== Whole-cell proteome of Methanothermobacter marburgensis from continuous-flow cultures (1 to 244 of 978) ==

Methanothermobacter marburgensis is a thermophilic archaeon that makes methane by reducing CO2 with H2. The cells were grown in continuous-flow culture under standard medium or with limited nickel, iron or gas substrate, and whole cells were lysed and digested for label-free proteomics. Nickel matters because two hydrogenases of the methane pathway, the F420-reducing Frh and the Hdr-associated Mvh, contain nickel. Under nickel limitation the nickel-free [Fe]-hydrogenase Hmd and the F420-dependent Elp proteins take over their roles.

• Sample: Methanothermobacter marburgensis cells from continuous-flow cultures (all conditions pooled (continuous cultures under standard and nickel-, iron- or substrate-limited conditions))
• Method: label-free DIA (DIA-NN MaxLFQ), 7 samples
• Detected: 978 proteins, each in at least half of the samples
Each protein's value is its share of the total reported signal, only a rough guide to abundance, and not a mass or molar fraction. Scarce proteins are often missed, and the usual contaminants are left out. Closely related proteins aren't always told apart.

rank	gene name	protein name	amount (ppm)
1	rpl12p	50S ribosomal protein L12	54000
2	mer	5,10-methylenetetrahydromethanopterin reductase	50000
3	MTBMA_c07040	Archaeal histone	40000
4	frhA	F420-reducing hydrogenase, subunit alpha	35000
5	mcrG	Methyl-coenzyme M reductase I subunit gamma	33000
6	MTBMA_c16220	Uncharacterized protein	28000
7	MTBMA_c12180	Archaeal histone	26000
8	MTBMA_c15550	UPF0251 protein MTBMA_c15550	23000
9	MTBMA_c04290	PRC domain-containing protein	23000
10	hdrC	H(2):CoB-CoM heterodisulfide,ferredoxin reductase subunit C	21000
11	mcrA	Methyl-coenzyme M reductase I subunit alpha	18000
12	ahaH	A1AO ATPase, subunit H	15000
13	mtrH	Tetrahydromethanopterin S-methyltransferase subunit H	15000
14	MTBMA_c11520	Predicted glyoxalase family protein	15000
15	MTBMA_c06060	Rubredoxin	14000
16	MTBMA_c12190	Rubrerythrin	14000
17	fprB	Rubrerythrin	14000
18	ef1b	Elongation factor 1-beta	13000
19	rbr	Rubrerythrin	11000
20	MTBMA_c08070	Predicted pseudomurein-binding protein	11000
21	frhG	F420-reducing hydrogenase, subunit gamma	11000
22	fwdC	Tungsten-containing formylmethanofuran dehydrogenase 2 subunit C	10000
23	hspA	Small heat shock protein	9900
24	MTBMA_c01550	DUF2097 domain-containing protein	9900
25	thsB	Thermosome, subunit beta (Chaperonin subunit)	9400
26	mcrB	Methyl-coenzyme M reductase I subunit beta	9300
27	pfdB	Prefoldin subunit beta	8300
28	fwdD	Tungsten formylmethanofuran dehydrogenase, subunit D	8200
29	fmdC	Molybdenum-containing formylmethanofuran dehydrogenase 1 subunit C	8200
30	MTBMA_c05700	TIGR04165 family Cys-rich peptide	7500
31	fprC	Rubredoxin-related protein	6800
32	atpE	V-type proton ATPase subunit E	6200
33	fwdG	Tungsten formylmethanofuran dehydrogenase, subunit G	6000
34	mrtG	Methyl-coenzyme M reductase II subunit gamma	6000
35	mtd	F420-dependent methylenetetrahydromethanopterin dehydrogenase	5900
36	idsA	Short chain isoprenyl diphosphate synthase	5800
37	frhB	F420-reducing hydrogenase, subunit beta	5700
38	fprA	Coenzyme F420H(2) oxidase	5500
39	albA	DNA/RNA-binding protein Alba	5000
40	MTBMA_c06390	HEAT repeat domain-containing protein	4700
41	MTBMA_c08750	ATP-cone domain-containing protein	4400
42	rps8e	30S ribosomal protein S8e	4300
43	MTBMA_c15350	PRC domain-containing protein	4200
44	MTBMA_c16810	Uncharacterized protein	4100
45	MTBMA_c09150	Uncharacterized protein	4100
46	hdrB	H(2):CoB-CoM heterodisulfide,ferredoxin reductase subunit B	4100
47	rpl7ae	50S ribosomal protein L7Ae	3800
48	atpF	V-type ATP synthase subunit F	3700
49	fwdF	Tungsten formylmethanofuran dehydrogenase, subunit F	3600
50	mvhG	F420-non-reducing hydrogenase subunit G	3600
51	rplX	50S ribosomal protein L18Ae	3500
52	rbo	Superoxide reductase	3500
53	rps11p	30S ribosomal protein S11	3400
54	fwdA	Tungsten formylmethanofuran dehydrogenase, subunit A	3200
55	rpl31e	50S ribosomal protein L31e	3100
56	rps27ae	30S ribosomal protein S27ae	3100
57	mtrB	Tetrahydromethanopterin S-methyltransferase subunit B	3100
58	MTBMA_c15640	Thiamine_BP domain-containing protein	3000
59	MTBMA_c12110	PRC domain-containing protein	3000
60	rps24e	30S ribosomal protein S24e	3000
61	MTBMA_c02010	DNA-binding protein MTBMA_c02010	2900
62	MTBMA_c17940	UPF0147 protein MTBMA_c17940	2900
63	rps6e	30S ribosomal protein S6e	2900
64	porD	Pyruvate synthase subunit PorD	2800
65	MTBMA_c16870	PepSY domain-containing protein	2800
66	mfnB	(5-formylfuran-3-yl)methyl phosphate synthase	2800
67	comB	2-phosphosulfolactate phosphatase	2700
68	mreB	Cell shape-determining protein MreB	2700
69	mvhA	F420-non-reducing hydrogenase subunit A	2700
70	MTBMA_c00380	Cupin_2 domain-containing protein	2500
71	MTBMA_c10290	Putative snRNP Sm-like protein	2300
72	MTBMA_c10790	Carboxymuconolactone decarboxylase related protein	2300
73	rpl1	50S ribosomal protein L1	2300
74	fusA	Elongation factor 2	2300
75	MTBMA_c15330	Predicted ABC-type transport system, ATPase component	2200
76	MTBMA_c12030	Probable Thioredoxin	2200
77	mch	Methenyltetrahydromethanopterin cyclohydrolase	2200
78	MTBMA_c06100	Peroxiredoxin	2100
79	rpoH	DNA-directed RNA polymerase subunit H	2100
80	rps19e	30S ribosomal protein S19e	2100
81	MTBMA_c12420	Transglutaminase related protein	2100
82	MTBMA_c00980	Predicted cell surface glycoprotein	2000
83	dapA	4-hydroxy-tetrahydrodipicolinate synthase	2000
84	fwdB	Tungsten formylmethanofuran dehydrogenase, subunit B	2000
85	MTBMA_c17840	Predicted nucleic acid-binding protein	2000
86	rpl44e	50S ribosomal protein L44e	2000
87	birA	Predicted biotin ligase	1900
88	hdrA	H(2):CoB-CoM heterodisulfide,ferredoxin reductase subunit A	1900
89	rps17e	30S ribosomal protein S17e	1900
90	fmdB	Molybdenum containing formylmethanofuran dehydrogenase, subunit B	1900
91	MTBMA_c09790	Uncharacterized protein	1900
92	eno	Enolase	1900
93	MTBMA_c09310	UPF0145 protein MTBMA_c09310	1800
94	MTBMA_c02080	CBS domain-containing protein	1800
95	rps28e	30S ribosomal protein S28e	1800
96	MTBMA_c15810	Predicted metal-dependent RNase	1800
97	hisG	ATP phosphoribosyltransferase	1800
98	tuf	Elongation factor 1-alpha	1700
99	metG	Methionine--tRNA ligase	1700
100	MTBMA_c03430	Uncharacterized protein	1600
101	MTBMA_c07270	Ferredoxin	1600
102	hmd	5,10-methenyltetrahydromethanopterin hydrogenase	1600
103	rpl21e	50S ribosomal protein L21e	1600
104	eif2b	Translation initiation factor 2 subunit beta	1600
105	MTBMA_c01350	Predicted NADH dehydrogenase	1600
106	ftnA	Ferritin	1600
107	MTBMA_c02430	FeS_assembly_P domain-containing protein	1500
108	mvhD	F420-non-reducing hydrogenase iron-sulfur subunit D	1500
109	rpoE2	Transcription elongation factor Spt4	1500
110	pdxS	Pyridoxal 5'-phosphate synthase subunit PdxS	1500
111	MTBMA_c10090	CARDB domain-containing protein	1400
112	MTBMA_c16110	CBS domain-containing protein	1400
113	MTBMA_c02770	Predicted Zn-ribbon RNA-binding protein	1400
114	MTBMA_c05660	Uncharacterized protein	1400
115	MTBMA_c15340	Predicted ABC-type transport system, permease component	1400
116	rpoK	DNA-directed RNA polymerase subunit K	1300
117	eif5a	Translation initiation factor 5A	1300
118	rps27e	30S ribosomal protein S27e	1300
119	MTBMA_c10240	CBS domain containing protein	1300
120	MTBMA_c04380	DUF2111 domain-containing protein	1200
121	rpl30p	50S ribosomal protein L30	1200
122	mvhB	Polyferredoxin protein MvhB	1200
123	fbp	Fructose-1,6-bisphosphate aldolase/phosphatase	1200
124	mtrA1	Tetrahydromethanopterin S-methyltransferase subunit A 1	1200
125	MTBMA_c17100	Predicted DNA-directed RNA polymerase, subunit F	1200
126	rpl11p	50S ribosomal protein L11	1200
127	atpA	V-type ATP synthase alpha chain	1100
128	leuD2	3-isopropylmalate dehydratase small subunit	1100
129	rps15	30S ribosomal protein S15	1100
130	rpl14e	50S ribosomal protein L14e	1100
131	MTBMA_c01920	Predicted tautomerase	1100
132	mrtB	Methyl-coenzyme M reductase II subunit beta	1100
133	MTBMA_c16090	CBS domain-containing protein	1100
134	pyrE2	PyrE-like protein	1000
135	mtrF	Tetrahydromethanopterin S-methyltransferase subunit F	1000
136	MTBMA_c16880	Proteasome assembly chaperone family protein	1000
137	MTBMA_c04550	CBS domain-containing protein	1000
138	argC	N-acetyl-gamma-glutamyl-phosphate reductase	990
139	MTBMA_c16800	Uncharacterized protein	990
140	atpB	V-type ATP synthase beta chain	980
141	MTBMA_c05490	DUF2193 domain-containing protein	980
142	MTBMA_c01880	Predicted aminotransferase	970
143	MTBMA_c12900	Thioredoxin	960
144	cdcH	Predicted cell division protein 48	950
145	porC	Pyruvate synthase subunit PorC	930
146	hmdII	H2-forming N5,N10-methylenetetrahydromethanopterin dehydrogenase II	920
147	ilvC	Ketol-acid reductoisomerase (NADP(+))	920
148	MTBMA_c10860	Uncharacterized protein	910
149	rpl24p	50S ribosomal protein L24	890
150	MTBMA_c05550	Predicted glutamate synthase subunit	890
151	gap	Glyceraldehyde-3-phosphate dehydrogenase	880
152	glnK1	Nitrogen regulatory protein GlnK	880
153	mrtA	Methyl-coenzyme M reductase II subunit alpha	860
154	uspA2	Predicted universal stress protein	860
155	thsA	Thermosome, subunit alpha (Chaperonin subunit)	860
156	korD	2-oxoglutarate synthase, subunit delta	860
157	rpl32e	50S ribosomal protein L32e	860
158	glnK2	Nitrogen regulatory protein GlnK	840
159	MTBMA_c08080	Predicted FMN-binding protein	810
160	MTBMA_c10670	Predicted DNA-directed RNA polymerase II, subunit RPC10	810
161	MTBMA_c14540	Predicted transcriptional regulator	800
162	leuC	3-isopropylmalate dehydratase large subunit	800
163	MTBMA_c05500	Zinc finger protein	780
164	MTBMA_c03760	HEAT repeat domain-containing protein	780
165	gatC	Predicted aspartyl/glutamyl-tRNA amidotransferase, subunit C	770
166	fbaB	2-amino-3,7-dideoxy-D-threo-hept-6-ulosonate synthase	770
167	pyrE	Orotate phosphoribosyltransferase	760
168	MTBMA_c04080	Cell division protein SepF	760
169	MTBMA_c14780	KaiB-related protein	760
170	MTBMA_c11880	UPF0219 protein MTBMA_c11880	750
171	fno	F420-dependent NADP reductase	750
172	ribH	6,7-dimethyl-8-ribityllumazine synthase	750
173	rpl4	50S ribosomal protein L4	730
174	ftr	Formylmethanofuran--tetrahydromethanopterin formyltransferase	720
175	ndk	Nucleoside diphosphate kinase	710
176	MTBMA_c09140	DUF169 domain-containing protein	710
177	rps9	30S ribosomal protein S9	700
178	MTBMA_c12480	Predicted pseudomurein-binding protein	700
179	MTBMA_c05690	Predicted oxidoreductase	690
180	MTBMA_c11250	Predicted transcriptional regulator	690
181	MTBMA_c13600	PRC domain-containing protein	690
182	MTBMA_c16040	Uncharacterized protein	690
183	purD	Phosphoribosylamine--glycine ligase	690
184	MTBMA_c15110	RNA-binding protein	680
185	MTBMA_c05630	Uncharacterized protein	670
186	rps17p	30S ribosomal protein S17	670
187	rps14	30S ribosomal protein S14 type Z	670
188	MTBMA_c06130	ACT domain-containing protein	670
189	mtrC	Tetrahydromethanopterin S-methyltransferase subunit C	650
190	MTBMA_c14990	Predicted fumarate hydratase	650
191	rpl24e	50S ribosomal protein L24e	640
192	MTBMA_c04390	Methanogenesis marker protein 5	640
193	cdhD	Acetyl-CoA decarbonylase/synthase complex subunit delta	640
194	MTBMA_c04130	Predicted hydrolase	620
195	MTBMA_c05540	Archaeal glutamate synthase	620
196	rps10	30S ribosomal protein S10	620
197	vorC	Ketoisovalerate oxidoreductase subunit VorC	610
198	ehbP	Energy-converting hydrogenase B, subunit P	610
199	MTBMA_c12840	DUF211 domain-containing protein	600
200	MTBMA_c15730	DUF2100 domain-containing protein	590
201	ehaM	Energy-converting hydrogenase A, subunit M	590
202	msrB	Peptide methionine sulfoxide reductase MsrB	590
203	hypC	Hydrogenase maturation factor HypC	590
204	MTBMA_c17200	Peptidylprolyl isomerase	580
205	rps8	30S ribosomal protein S8	580
206	MTBMA_c01810	Predicted iron-sulfur flavoprotein	570
207	MTBMA_c00920	2-hydroxyhepta-2,4-diene-1,7-dioate isomerase-related protein	560
208	rps4	30S ribosomal protein S4	550
209	MTBMA_c09450	Hydrogenase maturation nickel metallochaperone HypA	550
210	MTBMA_c17650	HEAT repeat domain-containing protein	540
211	hypE	Hydrogenase maturation factor HypE	540
212	thiC	Phosphomethylpyrimidine synthase	540
213	MTBMA_c13610	Predicted tRNA-binding protein	540
214	rpl37ae	50S ribosomal protein L37Ae	530
215	MTBMA_c04120	Predicted hydrolase	530
216	rpoN	DNA-directed RNA polymerase subunit N	530
217	rps2	30S ribosomal protein S2	520
218	MTBMA_c02740	Archaeal histone	520
219	ehbA	Energy-converting hydrogenase B, subunit A	510
220	comC	Sulfolactate dehydrogenase	510
221	MTBMA_c11280	Uncharacterized protein	510
222	acs	Acyl-CoA synthetase	510
223	MTBMA_c04530	Predicted phosphoesterase	500
224	MTBMA_c08110	Predicted allosteric regulator of homoserine dehydrogenase	500
225	purB	Adenylosuccinate lyase	500
226	MTBMA_p00010	Uncharacterized protein MTBMA_p00010	490
227	MTBMA_c07420	Predicted pseudomurein-binding protein	490
228	MTBMA_c06960	Predicted ATPase	490
229	MTBMA_c14110	Uncharacterized protein	490
230	MTBMA_c14630	DUF11 domain-containing protein	480
231	MTBMA_c10400	Predicted transcriptional regulator	480
232	rpl30e	50S ribosomal protein L30e	480
233	hypB	Hydrogenase maturation factor HypB	480
234	MTBMA_c17110	Predicted RNA-binding protein	480
235	MTBMA_c14940	Transcriptional regulatory protein	470
236	hmgA	3-hydroxy-3-methylglutaryl coenzyme A reductase	460
237	pstS1	Predicted extracellular phosphate-binding protein	450
238	rpl15	50S ribosomal protein L15	450
239	MTBMA_c12160	Cyclophil_like domain-containing protein	450
240	ppa	Inorganic pyrophosphatase	450
241	ilvD	Dihydroxy-acid dehydratase	440
242	deoC	Deoxyribose-phosphate aldolase	440
243	MTBMA_c07160	GTP-dependent dephospho-CoA kinase	440
244	MTBMA_c08740	Predicted ABC-type transport protein, permease component	440

The most abundant proteins include core methanogenesis enzymes: methylene-H4MPT reductase, the methyl-coenzyme M reductase subunits, formylmethanofuran dehydrogenase subunits, heterodisulfide reductase and F420-reducing hydrogenase. Archaeal histones, ribosomal proteins and several rubrerythrins and rubredoxins are also prominent. Because cultures from different nutrient regimes are combined, the ranks of nickel-dependent hydrogenase subunits reflect a mix of conditions. Values are shares of the total protein signal, not absolute amounts. The replicates are samples taken at different times from the same continuous cultures, not independent cultures.